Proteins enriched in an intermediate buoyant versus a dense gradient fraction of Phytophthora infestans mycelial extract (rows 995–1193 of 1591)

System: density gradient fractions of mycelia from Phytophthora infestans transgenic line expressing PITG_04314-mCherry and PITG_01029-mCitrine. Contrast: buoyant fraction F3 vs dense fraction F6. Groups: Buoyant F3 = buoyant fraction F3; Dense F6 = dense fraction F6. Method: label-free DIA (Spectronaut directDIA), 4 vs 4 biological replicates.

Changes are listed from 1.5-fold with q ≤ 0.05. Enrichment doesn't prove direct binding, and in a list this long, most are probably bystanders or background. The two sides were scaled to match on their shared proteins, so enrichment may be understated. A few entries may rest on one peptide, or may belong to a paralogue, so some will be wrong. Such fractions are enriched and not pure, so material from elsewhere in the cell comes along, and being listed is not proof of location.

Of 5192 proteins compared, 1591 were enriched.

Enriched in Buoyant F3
haustorium-specific membrane protein, putative (PITG_00375): 8.4×, 4/4 agree; ADP-ribosylation factor family (PITG_10212): 8.4×, 4/4 agree; conserved hypothetical protein (PITG_12984): 8.4×, 4/4 agree; zinc transporter, putative (PITG_02034): 8.4×, 4/4 agree; mitochondrial folate transporter/carrier, putative (PITG_14911): 8.4×, 4/4 agree; adhesin protein, putative (PITG_09832): 8.4×, 3/3 agree; conserved hypothetical protein (PITG_02268): 8.4×, 4/4 agree; conserved hypothetical protein (PITG_01679): 8.4×, 4/4 agree; conserved hypothetical protein (PITG_00011): 8.4×, 4/4 agree; conserved hypothetical protein (PITG_06781): 8.4×, 3/3 agree; acyl-CoA desaturase (PITG_10195): 8.3×, 4/4 agree; conserved hypothetical protein (PITG_18005): 8.3×, 4/4 agree; conserved hypothetical protein (PITG_05190): 8.3×, 4/4 agree; conserved hypothetical protein (PITG_06853): 8.3×, 4/4 agree; dolichol-phosphate mannosyltransferase (PITG_09937): 8.3×, 4/4 agree; conserved hypothetical protein (PITG_14945): 8.3×, 4/4 agree; mitochondrial Rho GTPase, putative (PITG_03832): 8.2×, 4/4 agree.
conserved hypothetical protein (PITG_16385): 8.2×, 4/4 agree; conserved hypothetical protein (PITG_18728): 8.2×, 4/4 agree; conserved hypothetical protein (PITG_07341): 8.2×, 4/4 agree; cobalamin synthesis protein, putative (PITG_20907): 8.2×, 4/4 agree; short chain dehydrogenase, putative (PITG_07072): 8.2×, 4/4 agree; NADH dehydrogenase flavoprotein 2, mitochondrial precursor (PITG_13683): 8.2×, 4/4 agree; conserved hypothetical protein (PITG_07080): 8.2×, 4/4 agree; secreted RxLR effector peptide protein, putative (PITG_14054): 8.1×, 4/4 agree; hypothetical protein (PITG_19855): 8.1×, 4/4 agree; conserved hypothetical protein (PITG_14363): 8.1×, 4/4 agree; conserved hypothetical protein (PITG_14381): 8.1×, 4/4 agree; conserved hypothetical protein (PITG_17076): 8.1×, 4/4 agree; ras family GTPase, putative (PITG_01946): 8.1×, 4/4 agree; malonyl-CoA decarboxylase (MCD), putative (PITG_17071): 8×, 4/4 agree; conserved hypothetical protein (PITG_01973): 8×, 4/4 agree; conserved hypothetical protein (PITG_09593): 8×, 4/4 agree; succinate dehydrogenase iron-sulfur protein, mitochondrial precursor (PITG_10951): 8×, 4/4 agree.
conserved hypothetical protein (PITG_10005): 8×, 4/4 agree; serine protease family S15, putative (PITG_11592): 8×, 4/4 agree; conserved hypothetical protein (PITG_02399): 7.9×, 4/4 agree; conserved hypothetical protein (PITG_03245): 7.9×, 4/4 agree; putative GPI mannosyltransferase (PITG_18105): 7.9×, 4/4 agree; lactase-phlorizin hydrolase, putative (PITG_01462): 7.9×, 4/4 agree; conserved hypothetical protein (PITG_11117): 7.9×, 4/4 agree; conserved hypothetical protein (PITG_01251): 7.9×, 3/3 agree; conserved hypothetical protein (PITG_20288): 7.9×, 4/4 agree; cysteine protease family C01A, putative (PITG_02423): 7.9×, 4/4 agree; conserved hypothetical protein (PITG_08469): 7.9×, 4/4 agree; adhesin-like protein (PITG_15745): 7.9×, 4/4 agree; cleft lip and palate transmembrane family protein (PITG_16900): 7.8×, 4/4 agree; conserved hypothetical protein (PITG_10051): 7.8×, 4/4 agree; conserved hypothetical protein (PITG_14816): 7.8×, 4/4 agree; glycerol-3-phosphate O-acyltransferase, putative (PITG_18707): 7.8×, 4/4 agree; conserved hypothetical protein (PITG_12683): 7.8×, 4/4 agree.
conserved hypothetical protein (PITG_11029): 7.8×, 4/4 agree; conserved hypothetical protein (PITG_02734): 7.8×, 4/4 agree; myosin-like protein (PITG_08306): 7.8×, 4/4 agree; Mitochondrial Protein Translocase (MPT) Family (PITG_00062): 7.7×, 4/4 agree; conserved hypothetical protein (PITG_04707): 7.7×, 4/4 agree; vesicle-trafficking protein SEC22b, putative (PITG_08016): 7.7×, 4/4 agree; Non-selective Cation Channel-2 (NSCC2) Family (PITG_05501): 7.7×, 4/4 agree; ryanodine-inositol 1,4,5-triphosphate receptor Ca2 channel (RIR-CaC) family protein (PITG_00274): 7.7×, 4/4 agree; conserved hypothetical protein (PITG_05622): 7.7×, 4/4 agree; conserved hypothetical protein (PITG_20796): 7.7×, 4/4 agree; conserved hypothetical protein (PITG_17593): 7.6×, 4/4 agree; secreted RxLR effector peptide protein, avr3a (PITG_14371): 7.6×, 4/4 agree; spastin and Fidgetin-like protein (PITG_03275): 7.6×, 4/4 agree; ubiquitin-conjugating enzyme E2, putative (PITG_07061): 7.6×, 3/3 agree; transmembrane protein, putative (PITG_15834): 7.6×, 4/4 agree; conserved hypothetical protein (PITG_02673): 7.6×, 4/4 agree; conserved hypothetical protein (PITG_06765): 7.6×, 4/4 agree.
conserved hypothetical protein (PITG_13666): 7.6×, 4/4 agree; conserved hypothetical protein (PITG_13447): 7.6×, 3/3 agree; dolichyl-diphosphooligosaccharide-protein glycosyltransferase subunit STT3A, putative (PITG_00632): 7.6×, 4/4 agree; sphingolipid delta(4)-desaturase DES1-like protein (PITG_13403): 7.6×, 4/4 agree; dolichyldiphosphatase, putative (PITG_09990): 7.6×, 4/4 agree; conserved hypothetical protein (PITG_12919): 7.5×, 4/4 agree; conserved hypothetical protein (PITG_14483): 7.5×, 4/4 agree; conserved hypothetical protein (PITG_06741): 7.5×, 4/4 agree; conserved hypothetical protein (PITG_01131): 7.5×, 4/4 agree; transmembrane protein, putative (PITG_06556): 7.5×, 4/4 agree; conserved hypothetical protein (PITG_09438): 7.5×, 4/4 agree; myosin-like protein (PITG_00546): 7.5×, 4/4 agree; secreted RxLR effector peptide protein, putative (PITG_16275): 7.5×, 4/4 agree; phosphatidylinositol kinase (PITG_07289): 7.5×, 4/4 agree; conserved hypothetical protein (PITG_02058): 7.5×, 4/4 agree; mitochondrial import receptor subunit TOM70, putative (PITG_19179): 7.5×, 4/4 agree; endo-1,3(4)-beta-glucanase, putative (PITG_03750): 7.5×, 4/4 agree.
conserved hypothetical protein (PITG_08992): 7.4×, 4/4 agree; conserved hypothetical protein (PITG_19814): 7.4×, 4/4 agree; conserved hypothetical protein (PITG_15409): 7.4×, 4/4 agree; conserved hypothetical protein (PITG_16065): 7.4×, 4/4 agree; conserved hypothetical protein (PITG_18396): 7.4×, 4/4 agree; guanylate-binding protein, putative (PITG_19877): 7.4×, 4/4 agree; mitochondrial inner membrane protease subunit 1, putative (PITG_19771): 7.4×, 3/3 agree; beta-lactamase-like protein (PITG_01046): 7.4×, 4/4 agree; conserved hypothetical protein (PITG_14817): 7.3×, 4/4 agree; conserved hypothetical protein (PITG_03589): 7.3×, 4/4 agree; H -translocating Pyrophosphatase (H -PPase) Family (PITG_06731): 7.3×, 4/4 agree; programmed cell death 6-interacting protein, putative (PITG_00148): 7.3×, 4/4 agree; PITG_03757: 7.3×, 4/4 agree; NADH dehydrogenase (PITG_13728): 7.3×, 4/4 agree; conserved hypothetical protein (PITG_16432): 7.3×, 3/3 agree; conserved hypothetical protein (PITG_01047): 7.3×, 4/4 agree; dolichyl-P-Man:Man(7)GlcNAc(2)-PP-dolichyl- alpha-1,6-mannosyltransferase, putative (PITG_10838): 7.3×, 4/4 agree.
conserved hypothetical protein (PITG_07033): 7.3×, 4/4 agree; conserved hypothetical protein (PITG_05429): 7.2×, 4/4 agree; dolichyl pyrophosphate Man9GlcNAc2 alpha-1,3-glucosyltransferase, putative (PITG_05541): 7.2×, 3/3 agree; transmembrane protein, putative (PITG_15228): 7.2×, 4/4 agree; conserved hypothetical protein (PITG_01133): 7.2×, 4/4 agree; hsp70-like protein (PITG_15771): 7.2×, 4/4 agree; Delta(5) fatty acid desaturase, putative (PITG_01654): 7.2×, 4/4 agree; conserved hypothetical protein (PITG_18991): 7.2×, 4/4 agree; trafficking protein particle complex subunit 3 (PITG_13986): 7.2×, 4/4 agree; homeodomain transcription factor, putative (PITG_01818): 7.2×, 4/4 agree; RXLR effector family protein, putative (PITG_16245): 7.2×, 3/3 agree; conserved hypothetical protein (PITG_01048): 7.2×, 4/4 agree; conserved hypothetical protein (PITG_03054): 7.1×, 4/4 agree; conserved hypothetical protein (PITG_09304): 7.1×, 4/4 agree; conserved hypothetical protein (PITG_16067): 7.1×, 4/4 agree; NADH dehydrogenase flavoprotein 1, mitochondrial precursor (PITG_06815): 7.1×, 4/4 agree; signal recognition particle receptor subunit alpha (PITG_03614): 7.1×, 4/4 agree.
conserved hypothetical protein (PITG_21377): 7.1×, 4/4 agree; conserved hypothetical protein (PITG_18094): 7.1×, 4/4 agree; conserved hypothetical protein (PITG_11676): 7×, 4/4 agree; aquaporin, putative (PITG_09386): 7×, 3/3 agree; conserved hypothetical protein (PITG_09307): 6.9×, 4/4 agree; serine/threonine-protein phosphatase 2A regulatory subunit B', putative (PITG_03711): 6.9×, 4/4 agree; conserved hypothetical protein (PITG_09462): 6.9×, 4/4 agree; Rab8 family GTPase, putative (PITG_06328): 6.9×, 4/4 agree; conserved hypothetical protein (PITG_09260): 6.8×, 4/4 agree; SCP-like extracellular protein, putative (PITG_15746): 6.8×, 4/4 agree; conserved hypothetical protein (PITG_08411): 6.8×, 4/4 agree; conserved hypothetical protein (PITG_03113): 6.8×, 4/4 agree; conserved hypothetical protein (PITG_08408): 6.8×, 4/4 agree; conserved hypothetical protein (PITG_19095): 6.8×, 4/4 agree; conserved hypothetical protein (PITG_07243): 6.8×, 4/4 agree; conserved hypothetical protein (PITG_06703): 6.7×, 3/3 agree; conserved hypothetical protein (PITG_15830): 6.7×, 4/4 agree.
conserved hypothetical protein (PITG_04519): 6.7×, 4/4 agree; omega-3 fatty acid desaturase, endoplasmic reticulum, putative (PITG_10063): 6.7×, 4/4 agree; exoglucanase 1 precursor (PITG_06788): 6.7×, 4/4 agree; conserved hypothetical protein (PITG_01366): 6.7×, 4/4 agree; ER degradation-enhancing alpha-mannosidase-like protein (PITG_02266): 6.7×, 4/4 agree; leukotriene A-4 hydrolase-like protein (PITG_15392): 6.6×, 4/4 agree; conserved hypothetical protein (PITG_01847): 6.6×, 4/4 agree; conserved hypothetical protein (PITG_02205): 6.6×, 4/4 agree; Der1-like family, putative (PITG_01858): 6.6×, 4/4 agree; conserved hypothetical protein (PITG_03759): 6.6×, 4/4 agree; elongator complex protein, putative (PITG_02528): 6.6×, 4/4 agree; CDP-diacylglycerol-glycerol-3-phosphate 3-phosphatidyltransferase, putative (PITG_14966): 6.6×, 4/4 agree; ATP synthase subunit O, putative (PITG_15526): 6.6×, 4/4 agree; conserved hypothetical protein (PITG_16062): 6.6×, 4/4 agree; conserved hypothetical protein (PITG_01235): 6.5×, 4/4 agree; NEDD4-like ubiquitin ligase, putative (PITG_01745): 6.5×, 3/3 agree; NADPH-cytochrome P450 reductase, putative (PITG_10173): 6.5×, 4/4 agree.
PITG_18632: 6.5×, 4/4 agree; glucan 1,3-beta-glucosidase, putative (PITG_10218): 6.5×, 4/4 agree; copine, putative (PITG_12295): 6.5×, 4/4 agree; cytochrome P450, putative (PITG_06557): 6.5×, 4/4 agree; secreted RxLR effector peptide protein, putative (PITG_14884): 6.5×, 4/4 agree; ADP-ribosylation factor family (PITG_12286): 6.4×, 4/4 agree; conserved hypothetical protein (PITG_07247): 6.4×, 4/4 agree; conserved hypothetical protein (PITG_14005): 6.4×, 4/4 agree; sporulation induced hypothetical protein (PITG_12827): 6.4×, 4/4 agree; conserved hypothetical protein (PITG_08044): 6.4×, 4/4 agree; trafficking protein particle complex subunit, putative (PITG_03586): 6.4×, 4/4 agree; hypothetical protein (PITG_09711): 6.3×, 4/4 agree; endoplasmic reticulum-Golgi intermediate compartment protein, putative (PITG_19124): 6.3×, 4/4 agree; RXLR effector family protein, putative (PITG_12057): 6.3×, 4/4 agree; vacuolar protein sorting-associated protein, putative (PITG_05667): 6.3×, 4/4 agree; trafficking protein particle complex subunit 6B (PITG_00953): 6.3×, 4/4 agree; conserved hypothetical protein (PITG_13651): 6.3×, 4/4 agree.
dentin sialophosphoprotein-like protein (PITG_09768): 6.3×, 4/4 agree; choline dehydrogenase, putative (PITG_02968): 6.3×, 4/4 agree; conserved hypothetical protein (PITG_07342): 6.3×, 4/4 agree; conserved hypothetical protein (PITG_12526): 6.3×, 4/4 agree; conserved hypothetical protein (PITG_20397): 6.2×, 4/4 agree; secreted RxLR effector peptide protein, putative (PITG_07550): 6.2×, 4/4 agree; conserved hypothetical protein (PITG_13064): 6.2×, 4/4 agree; phosphatidylinositol synthase (PIS) (PITG_01103): 6.2×, 4/4 agree; hormone-sensitive lipase, putative (PITG_10850): 6.2×, 4/4 agree; conserved hypothetical protein (PITG_00189): 6.2×, 4/4 agree; conserved hypothetical protein (PITG_03431): 6.1×, 3/3 agree; NADH dehydrogenase iron-sulfur protein 8, mitochondrial precursor (PITG_14612): 6.1×, 4/4 agree; conserved hypothetical protein (PITG_04641): 6×, 4/4 agree; conserved hypothetical protein (PITG_11171): 6×, 4/4 agree; aquaporin, putative (PITG_09194): 6×, 3/3 agree; conserved hypothetical protein (PITG_02923): 6×, 4/4 agree; conserved hypothetical protein (PITG_09362): 6×, 3/3 agree.
conserved hypothetical protein (PITG_00880): 6×, 4/4 agree; hypothetical protein (PITG_10029): 6×, 4/4 agree; elicitin-like protein (PITG_04378): 6×, 4/4 agree; conserved hypothetical protein (PITG_05234): 6×, 4/4 agree; lysophospholipid acyltransferase, putative (PITG_01330): 5.9×, 4/4 agree; conserved hypothetical protein (PITG_18168): 5.9×, 4/4 agree; conserved hypothetical protein (PITG_15052): 5.9×, 4/4 agree; aspartate-semialdehyde dehydrogenase, putative (PITG_02854): 5.9×, 4/4 agree; carbohydrate esterase, putative (PITG_17257): 5.9×, 4/4 agree; conserved hypothetical protein (PITG_00144): 5.9×, 4/4 agree; conserved hypothetical protein (PITG_13225): 5.9×, 3/3 agree; heme/steroid binding domain-containing protein, putative (PITG_17958): 5.9×, 4/4 agree.